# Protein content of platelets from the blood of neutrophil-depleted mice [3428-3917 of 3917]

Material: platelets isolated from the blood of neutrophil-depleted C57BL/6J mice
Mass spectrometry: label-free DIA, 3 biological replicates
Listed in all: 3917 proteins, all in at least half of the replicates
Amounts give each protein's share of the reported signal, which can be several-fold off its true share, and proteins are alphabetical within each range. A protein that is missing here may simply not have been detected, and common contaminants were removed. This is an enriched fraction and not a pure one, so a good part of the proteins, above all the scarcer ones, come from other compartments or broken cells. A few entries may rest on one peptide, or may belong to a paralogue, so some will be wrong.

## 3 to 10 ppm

| symbol | usual location |
| --- | --- |
| Abat | mitochondrion |
| Bckdk | mitochondrion |
| Bsdc1 |  |
| Cd300lg | apical cell membrane and basolateral cell membrane |
| Cd33 | cell membrane |
| Clec12a | cell membrane |
| Cog1 | Golgi |
| Col1a2 | secreted and extracellular space |
| Cradd | cytoplasm and nucleus |
| Csnk1d/Csnk1e | cytoplasm and nucleus |
| Cxcl10 | secreted |
| Cyfip2 | cytoplasm and nucleus |
| Dock2 | endomembrane system and cytoplasm |
| Dtx3l | cytoplasm and nucleus |
| Ehd2 | cell membrane and membrane |
| Fcgr4 | cell membrane |
| Fmod | secreted and extracellular space |
| Folr2 | cell membrane |
| G3bp2 | cytoplasm and stress granule |
| Gosr1 | Golgi |
| Hck | cytoplasmic vesicle and secretory vesicle |
| Hmgb2 | nucleus and chromosome |
| Itgad | membrane |
| Katnb1 | cytoplasm and cytoskeleton |
| Lgals3 | cytoplasm and nucleus |
| Lpl | cell membrane and secreted |
| Lsm12 | cytoplasm |
| Lst1 | membrane |
| Ly6g | cell membrane |
| Map3k4 | cytoplasm and perinuclear region |
| Mrpl38 | mitochondrion |
| Mrps27 | cytoplasm and mitochondrion |
| Ncam1 | cell membrane |
| Ncf4 | cytoplasm and cytosol |
| Ninj1 | cell membrane and synaptic cell membrane |
| Nubp1 | cytoplasm and nucleus |
| Nudt16l1 | nucleus |
| P01654 |  |
| P01843 |  |
| Phactr4 | cytoplasm and cell projection |
| Pi16 | secreted |
| Pigr | cell membrane and secreted |
| Prex1 | cytoplasm and cytosol |
| Psen1 | endoplasmic reticulum and Golgi |
| Ptgds | rough endoplasmic reticulum and nucleus |
| Ptprg | membrane |
| Qtrt2 | cytoplasm and mitochondrion |
| Rab31 | early endosome and Golgi |
| Rasa2 | cell membrane |
| Rgl2 |  |
| Rnf11 | early endosome and recycling endosome |
| Rras2 | cell membrane and Golgi |
| Rsad2 | endoplasmic reticulum and Golgi |
| Sema4a | cell membrane |
| Serpina6 | secreted |
| Slc25a21 | mitochondrion |
| Slc35a2 | Golgi |
| Slc39a11 | cell membrane and nucleus |
| Suox | mitochondrion |
| Tanc1 | postsynaptic density |
| Thbd | membrane |
| Tmem65 | cell membrane and mitochondrion |
| Trem3 | cell membrane |

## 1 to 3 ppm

| gene name | usual location |
| --- | --- |
| Aadac | endoplasmic reticulum and microsome membrane |
| Aadacl4fm1 | membrane |
| Abca9 | membrane |
| Abi3 | cytoplasm |
| Ace | cell membrane and cytoplasm |
| Ackr1 | early endosome and recycling endosome |
| Acss1 | mitochondrion |
| Acvrl1 | cell membrane |
| Adgre5 | cell membrane and secreted |
| Adgrl2 | postsynaptic cell membrane |
| Adh1 | cytoplasm |
| Aebp1 | secreted and cytoplasm |
| Akap12 | cytoplasm and cytoskeleton |
| Akap13 | cytoplasm and cytosol |
| Akr1c13 |  |
| Alas2 | mitochondrion |
| Alcam | cell membrane and cell projection |
| Aldh3b1 | cell membrane |
| Aldob | cytoplasm and cytosol |
| Alpl | cell membrane and extracellular vesicle membrane |
| Alyref/Alyref2 | nucleus and cytoplasm |
| Ang | secreted and nucleus |
| Ano10 | cell membrane |
| Anpep | cell membrane |
| Antxr2 | membrane |
| Aoc3 | cell membrane |
| Ap4s1 | Golgi |
| Apoa5 | secreted and early endosome |
| Arg1 | cytoplasm and cytoplasmic granule |
| Arhgef6 | cell projection and lamellipodium |
| Armc1 | cytoplasm and mitochondrion |
| Art3 | cell membrane |
| Art4 | membrane and cell membrane |
| Atp1a3 | cell membrane |
| Atp1b1 | cell membrane and apical cell membrane |
| Atp2b4 | membrane and cell projection |
| Atp7b | Golgi and late endosome |
| Bach1 | nucleus |
| Bcam | cell membrane |
| Bckdha | mitochondrion |
| Bdh1 | mitochondrion |
| Bhmt | cytoplasm and cytosol |
| Bnip3l | nucleus and endoplasmic reticulum |
| Borcs7 | lysosome |
| Bpifa2 | secreted |
| Bpifb3 | secreted |
| Bpifb9a | secreted |
| Bpnt2 | Golgi |
| Brat1 | nucleus and cytoplasm |
| Bst1 | cell membrane |
| Btnl9 | membrane |
| C2 | secreted and cell surface |
| Ca3 | cytoplasm |
| Ca4 | cell membrane |
| Ca6 | secreted |
| Cadm1 | cell membrane and synaptic cell membrane |
| Calcrl | cell membrane |
| Calhm6 | cell membrane |
| Casq1 | endoplasmic reticulum and sarcoplasmic reticulum |
| Casq2 | sarcoplasmic reticulum lumen |
| Cbr2 | mitochondrion |
| Ccdc43 |  |
| Cd14 | cell membrane and secreted |
| Cd163 | secreted and cell membrane |
| Cd200 | cell membrane |
| Cd2ap | cytoplasm and cytoskeleton |
| Cd300lf | cell membrane |
| Cd48 | cell membrane and membrane raft |
| Cd82 | cell membrane and cytoplasmic vesicle |
| Cdh5 | cell junction and adherens junction |
| Ceacam1 | cell membrane and lateral cell membrane |
| Cemip2 | cell membrane |
| Cept1 | endoplasmic reticulum and nucleus |
| Chid1 | secreted and lysosome |
| Cib1 | membrane and cell membrane |
| Cir1 | nucleus and cytoplasm |
| Clec2d | cell membrane |
| Clec4d | cell membrane |
| Clec4e | cell membrane and cell projection |
| Clec5a | cell membrane |
| Clec7a | cell membrane |
| Cma1 | secreted and cytoplasmic granule |
| Cmc2 | mitochondrion |
| Cmtm6 | cell membrane and early endosome membrane |
| Cnmd | secreted and extracellular space |
| Cnnm2 | cell membrane |
| Cnot3 | nucleus and cytoplasm |
| Col14a1 | secreted and extracellular space |
| Col1a1 | secreted and extracellular space |
| Col2a1 | secreted and extracellular space |
| Col3a1 | secreted and extracellular space |
| Col6a1 | secreted and extracellular space |
| Col6a4 | secreted and extracellular space |
| Colec10 | secreted and Golgi |
| Commd1 | nucleus and cytoplasm |
| Coq10b | mitochondrion |
| Coq8a | mitochondrion |
| Cpa1 | secreted |
| Cpa3 | cytoplasmic vesicle and secretory vesicle |
| Cpt1b | mitochondrion |
| Cptp | cytoplasm and cytosol |
| Crlf2 | cell membrane and secreted |
| Crtc1 | cytoplasm and nucleus |
| Csf2ra | membrane |
| Ctdspl | nucleus |
| Ctnna1 | cytoplasm and cytoskeleton |
| Ctnnb1 | cytoplasm and nucleus |
| Ctsg | cell membrane and cytoplasmic granule |
| Cxcl9 | secreted |
| Cxcr2 | cell membrane |
| Cyba | cell membrane |
| Cybb | cell membrane |
| Ddrgk1 | endoplasmic reticulum |
| Diaph2 |  |
| Dmbt1 | secreted and cytoplasmic vesicle |
| Dmxl1 |  |
| Dock10 | nucleus and cytoplasm |
| Dock9 | endomembrane system |
| Dok3 | cytoplasm and cell membrane |
| Dpp4 | secreted and cell membrane |
| Dpp7 | lysosome and cytoplasmic vesicle |
| Dym | cytoplasm and Golgi |
| Ear2 | cytoplasmic granule |
| Ece1 | cell membrane |
| Elovl5 | endoplasmic reticulum and cell projection |
| Emb | cell membrane and synapse |
| Eng | cell membrane |
| Enpp3 | cell membrane and apical cell membrane |
| Entpd1 | membrane and caveola |
| Epx | cytoplasmic granule |
| Ermap | cell membrane and cytoplasm |
| Ethe1 | cytoplasm and nucleus |
| Fabp1 | cytoplasm |
| Fam107b |  |
| Fam234a | membrane |
| Fap | cell surface and cell membrane |
| Fcgr1 | cell membrane |
| Fcgr2 | cell membrane and cytoplasm |
| Fcgr3 | cell membrane |
| Fcgrt | cell membrane and endosome membrane |
| Fchsd1 | cytoplasm and perikaryon |
| Fcn1 | secreted and cell membrane |
| Fermt2 | cytoplasm and cell cortex |
| Fkbp7 | endoplasmic reticulum |
| Fmnl2 |  |
| Fpr1 | cell membrane |
| Fpr2 | cell membrane |
| Frg1 | nucleus and cajal body |
| Frmpd1 | cytoplasm and cytosol |
| Fscn1 | cytoplasm and cytosol |
| Fstl1 | secreted |
| Fzd4 | cell membrane |
| Gas7 | cytoplasm |
| Gbp3 | cytoplasm and perinuclear region |
| Gbp5 | cytoplasmic vesicle membrane and Golgi |
| Gca | cytoplasm and cytoplasmic granule membrane |
| Gcc2 | cytoplasm and Golgi |
| Gfpt1 |  |
| Glul | cytoplasm and cytosol |
| Gna15 |  |
| Gnmt | cytoplasm |
| Golga4 | cytoplasm and Golgi |
| Golim4 | Golgi and endosome membrane |
| Gpc1 | cell membrane and endosome |
| Gpr84 | cell membrane |
| Gsta3 | cytoplasm |
| Gsta4 | cytoplasm |
| H1-1 | nucleus and chromosome |
| H2-Aa | membrane |
| H2-Q8 | membrane |
| H3-5/H3c1/H3c2/… | nucleus and chromosome |
| Hamp | secreted |
| Hbb-bh1 |  |
| Hcar2 | cell membrane |
| Hfe | cell membrane |
| Hide1 | membrane |
| Higd1a | mitochondrion |
| Hk3 |  |
| Hmgb1 | nucleus and cytoplasm |
| Hnrnpu | nucleus and chromosome |
| Hrh2 | cell membrane |
| Hsd11b1 | endoplasmic reticulum |
| Hspa12b |  |
| Hspb1 | cytoplasm and nucleus |
| Hvcn1 | cell membrane and apical cell membrane |
| Hyal2 | cell membrane |
| Icam1 | membrane |
| Ifit3 | cytoplasm and mitochondrion |
| Ift22 | cell projection and cilium |
| Igf1r | cell membrane |
| Igfbp1 | secreted |
| Igfbp2 | secreted |
| Igfbp5 | secreted and cytoplasm |
| Igh-VJ558 |  |
| Igkv2-112 |  |
| Igkv5-48 |  |
| Igkv9-120 |  |
| Iglc2/Iglc3 |  |
| Igsf6 | membrane |
| Iigp1 | cytoplasm and nucleus |
| Il1b | cytoplasm and cytosol |
| Il1rn | secreted and cytoplasm |
| Ipcef1 | cytoplasm and cell membrane |
| Isca1 | mitochondrion |
| Iscu | mitochondrion |
| Isg20l2 | nucleus and nucleolus |
| Islr | secreted |
| Itga1 | membrane |
| Itga4 | membrane |
| Itgb2l | cell membrane |
| Ivd | mitochondrion |
| Jak1 | endomembrane system |
| Kel | cell membrane |
| Kiaa0513 |  |
| Kif2c | cytoplasm and cytoskeleton |
| Krit1 | cytoplasm and cytoskeleton |
| Ldhb | cytoplasm and mitochondrion |
| Lilrb4b/Lilrb4a | cell membrane |
| Lmbrd1 | endoplasmic reticulum and lysosome |
| Lpcat1 | endoplasmic reticulum and Golgi |
| Lrrc25 | membrane and cytoplasm |
| Lsp1 | cell membrane |
| Ltb4r | cell membrane |
| Ly6c1 | cell membrane |
| Ly6c2 | cell membrane |
| Ly6e | cell membrane |
| Ly75 | membrane |
| Macrod1 | nucleus |
| Maoa | mitochondrion |
| Marcksl1 | cytoplasm and cytoskeleton |
| Mat1a |  |
| Mb | cytoplasm and sarcoplasm |
| Mcam | membrane |
| Mcemp1 | membrane |
| Mcpt4 |  |
| Mdk | secreted |
| Mertk | cell membrane |
| Mgst1 | endoplasmic reticulum and mitochondrion |
| Mmp2 | secreted and extracellular space |
| Mmp25 | cell membrane |
| Mrpl15 | mitochondrion |
| Mrpl37 | mitochondrion |
| Mrpl46 | mitochondrion |
| Mrps35 | mitochondrion |
| Msr1 | membrane |
| Mst1 | secreted |
| Mtf2 | nucleus |
| Myo1b |  |
| Myo1d | cytoplasm and perikaryon |
| Myo1f |  |
| Myof | cell membrane and nucleus |
| Ncf1 | cytoplasm and cytosol |
| Ncor1 | nucleus |
| Ndufaf5 | mitochondrion |
| Nherf2 | endomembrane system and nucleus |
| Niban1 | cytoplasm and membrane |
| Niban2 | cytoplasm and cytosol |
| Nlrp3 | cytoplasm and cytosol |
| Nmes1 | nucleus |
| Nnt | mitochondrion |
| Nos3 | membrane and caveola |
| Notch2/Notch1/Notch3 | cell membrane and nucleus |
| Npm1 | nucleus and nucleolus |
| Npr1 | membrane |
| Nqo1 | cytoplasm and cytosol |
| Nrp2 | membrane |
| Nt5e | cell membrane |
| Obp1b | secreted |
| Olfm4 | secreted and extracellular space |
| Omd | secreted and extracellular space |
| Osmr | membrane |
| Otud4 | cytoplasm and nucleus |
| P01634 |  |
| P01638 |  |
| P01643 |  |
| P01662 |  |
| P01664 |  |
| P01670 |  |
| P01746 |  |
| P01787 |  |
| P01819 |  |
| P03977 |  |
| Pak1 | cytoplasm and cell junction |
| Pald1 | cytoplasm and cytosol |
| Palm | cell membrane and cell projection |
| Pan3 | cytoplasm and p-body |
| Pc | mitochondrion |
| Pcolce | secreted |
| Pde2a | cytoplasm and mitochondrion |
| Pdp1 | mitochondrion |
| Pdpr | mitochondrion |
| Pdzk1 | membrane and cell membrane |
| Phpt1 | cytoplasm |
| Pi4kb | endomembrane system and mitochondrion |
| Piezo1 | endoplasmic reticulum and cell membrane |
| Pilra | membrane |
| Pirb | cell membrane |
| Plau | secreted |
| Plaur | cell membrane and secreted |
| Plbd1 | lysosome |
| Plcb2 |  |
| Plcd1 |  |
| Plcl2 | cytoplasm |
| Plpp1 | cell membrane and apical cell membrane |
| Pls3 | cytoplasm |
| Plxnc1 | membrane |
| Plxnd1 | cell membrane and cell projection |
| Podxl | apical cell membrane and cell projection |
| Ppp2r1b |  |
| Pram1 |  |
| Prg2 | secreted |
| Prg4 | secreted |
| Psca | cell membrane |
| Ptgfrn | endoplasmic reticulum and Golgi |
| Ptprb | membrane |
| Ptprm/Ptprt | cell membrane |
| Pyurf | mitochondrion |
| Q6PIU9 |  |
| Q9CX63 | secreted |
| Rae1 | cytoplasm and nucleus |
| Ranbp2 | nucleus and nuclear pore complex |
| Rasip1 | cytoplasm and perinuclear region |
| Rbm25 | nucleus and cytoplasm |
| Rdh12 |  |
| Rell1 | cell membrane |
| Retreg3 | endoplasmic reticulum |
| Rgn | cytoplasm |
| Rgs19 | membrane |
| Rhoj | cell membrane |
| Ripor1 | cytoplasm and Golgi |
| Rnd1 | cell membrane and cytoplasm |
| Rpl36a | cytoplasm |
| Rps6ka2 | nucleus and cytoplasm |
| Rptor | cytoplasm and lysosome |
| Rsph3a/Rsph3b | cytoplasm and cytoskeleton |
| Rtn2 | endoplasmic reticulum and sarcoplasmic reticulum membrane |
| Rufy3 | cytoplasm and endomembrane system |
| S100a4 | secreted and nucleus |
| Saa3 | secreted |
| Sash3 |  |
| Scgb2b2 | secreted |
| Sdhaf2 | mitochondrion |
| Sec61g | endoplasmic reticulum |
| Selenbp2 | nucleus and cytoplasm |
| Selenoo | mitochondrion |
| Sell | cell membrane |
| Serpinb10 | nucleus and cytoplasm |
| Serpine1 | secreted |
| Siglec12 | membrane |
| Sirpa | membrane |
| Slc12a7 | cell membrane |
| Slc25a37 | mitochondrion |
| Slc28a2 | membrane and apicolateral cell membrane |
| Slc29a1 | basolateral cell membrane and apical cell membrane |
| Slc2a9 | basolateral cell membrane and apical cell membrane |
| Slc38a4 | cell membrane and cell projection |
| Slc39a14 | cell membrane and apical cell membrane |
| Slc40a1 | cell membrane and basolateral cell membrane |
| Slc4a2 | apical cell membrane and basolateral cell membrane |
| Slc7a2 | cell membrane |
| Slco1a1 | basolateral cell membrane |
| Slfn5 |  |
| Sntb2 | membrane and cytoplasmic vesicle |
| Sod3 | secreted and extracellular space |
| Sparc | secreted and extracellular space |
| Spn | membrane and cell projection |
| Spon1 | secreted and extracellular space |
| Sptlc1 | endoplasmic reticulum |
| Srl | sarcoplasmic reticulum lumen and sarcoplasmic reticulum membrane |
| Srp14 | cytoplasm |
| Stat6 | cytoplasm and nucleus |
| Steap4 | cell membrane and Golgi |
| Sult1a1 | cytoplasm |
| Sumf2 | endoplasmic reticulum |
| Syvn1 | endoplasmic reticulum |
| Tbc1d4 | cytoplasm |
| Tbl1xr1/Tbl1x | nucleus |
| Tff2 | secreted |
| Tgtp2/Tgtp1 | cytoplasm and endoplasmic reticulum |
| Thsd4 | secreted and extracellular space |
| Thy1 | cell membrane |
| Timd4 | membrane |
| Tlr2 | cell membrane and cytoplasmic vesicle |
| Tmco3 | membrane |
| Tmem143 | membrane |
| Tmem154 | membrane |
| Tmem160 | mitochondrion |
| Tnfaip2 |  |
| Tnfrsf14 | cell membrane |
| Tnfrsf1b | membrane |
| Tnfrsf26 | membrane |
| Tpsb2 | secreted |
| Tram2 | membrane |
| Trem1 | cell membrane |
| Trim65 | cytoplasm |
| Trp53i11 | membrane |
| Tspan8 | cell membrane |
| Txnip | cytoplasm |
| Tyrobp | cell membrane |
| Ubap1 | cytoplasm and cytosol |
| Ubr2 | nucleus and chromosome |
| Ugdh |  |
| Ugt2b17/Ugt1a2/Ugt1a9/… | endoplasmic reticulum |
| Upp1 |  |
| Utp15 | nucleus and nucleolus |
| Vim | cytoplasm and cytoskeleton |
| Vnn1 | cell membrane |
| Vps37b | late endosome membrane |
| Vsir | cell membrane |
| Wdr59 | lysosome |
| Wdr81 | early endosome membrane and late endosome membrane |
| Xdh | cytoplasm and peroxisome |
| Ythdc2 | cytoplasm and perinuclear region |
| Zc3h15 | cytoplasm and nucleus |
| Zdhhc21 | Golgi and cell membrane |
| Zfyve19 | cytoplasm and cytoskeleton |
| Znf219 | nucleus |

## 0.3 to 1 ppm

| symbol | usual location |
| --- | --- |
| Cfp | secreted |
| Cxcl17 | secreted |
| Eif4g3 |  |
| Fxyd1 | cell membrane and sarcolemma |
| Gm2a | lysosome |
| Gpihbp1 | apical cell membrane and basolateral cell membrane |
| Lyve1 | membrane |
| Plac8 |  |
| Snrpd3 | cytoplasm and cytosol |
| Snx18 | endomembrane system and endosome membrane |